Title: APZ42_011767, Sulfotransferase 6B1 in Daphnia magna

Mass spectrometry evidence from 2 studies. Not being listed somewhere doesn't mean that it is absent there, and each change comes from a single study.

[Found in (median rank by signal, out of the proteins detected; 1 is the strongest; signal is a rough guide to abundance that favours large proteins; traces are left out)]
  gut: rank 380 of 5000 (1 study)
  whole body: rank 780 of 4400 (1 study)
  whole organism: rank 1100 of 2300 (1 study)